# Urinary metabolites of Swiss Webster mice mono-colonized with an Anaerostipes strain

Germ-free adult male Swiss Webster mice were colonized with a single Anaerostipes strain, a butyrate-producing gut anaerobe, and their urine was sampled nine days later. Metabolites were annotated by retention time and mass against a library of authentic standards, and isomers that cannot be separated are reported together.

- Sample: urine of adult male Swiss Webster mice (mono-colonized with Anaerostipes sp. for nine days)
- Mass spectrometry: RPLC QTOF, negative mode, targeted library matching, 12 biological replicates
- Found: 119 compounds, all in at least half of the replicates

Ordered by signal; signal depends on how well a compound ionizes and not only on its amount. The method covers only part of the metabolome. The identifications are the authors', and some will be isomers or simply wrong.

| rank | molecule | detected in |
| --- | --- | --- |
| 1 | Isovalerylglycine | 12/12 |
| 2 | Hexanoylglycine | 12/12 |
| 3 | Citric acid or Isocitric acid | 12/12 |
| 4 | Taurine | 12/12 |
| 5 | Aconitic acid | 12/12 |
| 6 | Arabinose | 7/12 |
| 7 | Ascorbic acid or Glucuronolactone | 12/12 |
| 8 | Creatinine | 7/12 |
| 9 | Gluconic acid | 12/12 |
| 10 | Hippuric acid | 7/12 |
| 11 | 2-Hydroxyhippuric acid | 12/12 |
| 12 | Allantoin | 12/12 |
| 13 | Isethionic acid | 12/12 |
| 14 | 3-(4-Hydroxyphenyl)pyruvic acid | 12/12 |
| 15 | 2-Oxoglutaric acid | 12/12 |
| 16 | N-Acetylglutamine | 12/12 |
| 17 | N-Butyrylglycine | 12/12 |
| 18 | beta-Alanine | 12/12 |
| 19 | Indolelactic acid | 12/12 |
| 20 | Homovanillic acid sulfate | 12/12 |
| 21 | Kynurenic acid | 7/12 |
| 22 | Pyroglutamic acid | 12/12 |
| 23 | Uric acid | 12/12 |
| 24 | Hydroxyglutaric acid or Citramalic acid | 12/12 |
| 25 | 1,6-Anhydroglucose | 12/12 |
| 26 | N-(2-Furoyl)glycine | 12/12 |
| 27 | 3,4-Dihydroxyphenylacetic acid or 3-Hydroxymandelic acid or 4-Hydroxymandelic acid or Vanillic acid | 7/12 |
| 28 | Glucuronic acid | 12/12 |
| 29 | 1,5-Anhydroglucitol | 12/12 |
| 30 | Malic acid | 12/12 |
| 31 | Glycerol 2-phosphate | 12/12 |
| 32 | Rhamnose or Fucose | 7/12 |
| 33 | Catechol | 7/12 |
| 34 | Cinnamoylglycine | 12/12 |
| 35 | N-Acetylcysteine | 7/12 |
| 36 | Creatine | 12/12 |
| 37 | Indolepyruvic acid | 12/12 |
| 38 | Quinic acid | 7/12 |
| 39 | Fumaric acid or Maleic acid | 7/12 |
| 40 | N-Acetylasparagine | 7/12 |
| 41 | Pyrogallol | 12/12 |
| 42 | Hydroxyadipic acid or 3-Hydroxy-3-methylglutaric acid | 12/12 |
| 43 | 3-Phenyllactic acid | 7/12 |
| 44 | N-Acetylglutamic acid | 12/12 |
| 45 | Glutamic acid | 7/12 |
| 46 | Galactaric acid or Saccharic acid | 12/12 |
| 47 | Thymine | 7/12 |
| 48 | Maltotriose or Raffinose | 12/12 |
| 49 | Suberic acid | 12/12 |
| 50 | Arabitol or Xylitol | 7/12 |
| 51 | Methylmalonic acid or Succinic acid | 12/12 |
| 52 | Orotic acid | 7/12 |
| 53 | Galactitol or Mannitol | 12/12 |
| 54 | Ethylmalonic acid or Glutaric acid or Methylsuccinic acid | 7/12 |
| 55 | N-Acetyllysine | 12/12 |
| 56 | Aspartyl-phenylalanine | 7/12 |
| 57 | Pipecolic acid | 7/12 |
| 58 | Vanillylmandelic acid | 12/12 |
| 59 | N-Acetylalanine | 12/12 |
| 60 | Guanidinoacetic acid | 7/12 |
| 61 | 4-Hydroxyphenylacetic acid | 12/12 |
| 62 | 4-Aminobenzoic acid or Trigonelline | 12/12 |
| 63 | 2-Hydroxyphenylacetic acid | 7/12 |
| 64 | Phenylacetic acid | 7/12 |
| 65 | Deoxyuridine | 12/12 |
| 66 | 2-Oxoadipic acid | 12/12 |
| 67 | 3,4-Dihydroxybenzoic acid or 3,5-Dihydroxybenzoic acid | 12/12 |
| 68 | Chenodeoxycholic acid or Deoxycholic acid | 7/12 |
| 69 | Levulinic acid | 7/12 |
| 70 | Imidazoleacetic acid | 12/12 |
| 71 | Aspartic acid | 12/12 |
| 72 | 4-Guanidinobutanoic acid | 7/12 |
| 73 | Proline | 7/12 |
| 74 | Lactose | 7/12 |
| 75 | 1-Aminocyclopropane-1-carboxylic acid | 12/12 |
| 76 | Histidine | 12/12 |
| 77 | Methyladipic acid or Pimelic acid | 12/12 |
| 78 | 4-Acetamidobutanoic acid | 12/12 |
| 79 | Stachyose | 12/12 |
| 80 | 5-Hydroxymethyl-2-furancarboxylic acid | 7/12 |
| 81 | Aminoisobutyric acid or 2-Aminobutyric acid or 3-Aminoisobutyric acid or Dimethylglycine | 7/12 |
| 82 | Glutamine | 7/12 |
| 83 | Erythritol or Threitol | 12/12 |
| 84 | 8-Hydroxyquinoline or Indole-3-carboxaldehyde | 7/12 |
| 85 | 3-Sulfinoalanine | 7/12 |
| 86 | Phosphoenolpyruvic acid | 12/12 |
| 87 | Syringic acid | 7/12 |
| 88 | Carnosine | 7/12 |
| 89 | Tryptophan | 7/12 |
| 90 | Decanoic acid | 7/12 |
| 91 | 2-Phosphoglyceric acid | 7/12 |
| 92 | Suberylglycine | 12/12 |
| 93 | 3,4-Dihydroxymandelic acid | 7/12 |
| 94 | 2-Hydroxybutyric acid or 3-Hydroxybutyric acid or 3-Hydroxyisobutyric acid | 7/12 |
| 95 | Cystathionine | 12/12 |
| 96 | Nicotinamide | 7/12 |
| 97 | 3-Hydroxybenzyl alcohol | 7/12 |
| 98 | Thymidine | 7/12 |
| 99 | 4-Ethyloctanoic acid | 7/12 |
| 100 | Glycerophosphocholine | 7/12 |
| 101 | Octanoylglycine | 7/12 |
| 102 | Allothreonine or Homoserine | 7/12 |
| 103 | Homocysteine | 12/12 |
| 104 | Phenylacetylglutamine | 7/12 |
| 105 | 2',3'-Cyclic AMP | 7/12 |
| 106 | Glucosamine 6-phosphate | 12/12 |
| 107 | Serine | 7/12 |
| 108 | alpha-Arbutin | 7/12 |
| 109 | Ophthalmic acid | 7/12 |
| 110 | Phosphoethanolamine | 7/12 |
| 111 | 5-Hydroxyindole | 7/12 |
| 112 | 4-Hydroxycyclohexanecarboxylic acid | 7/12 |
| 113 | Cysteine | 7/12 |
| 114 | N-Acetylglucosamine | 7/12 |
| 115 | AICAR | 7/12 |
| 116 | Taurocholic acid | 7/12 |
| 117 | Methyl vanillate | 7/12 |
| 118 | Creatine phosphate | 7/12 |
| 119 | Glucosamine 6-sulfate | 7/12 |

Acylglycines, creatinine and tricarboxylic acid cycle intermediates (citrate or isocitrate, aconitate, 2-oxoglutarate) are prominent, as expected for urine. Many other annotated compounds were detected only at low levels.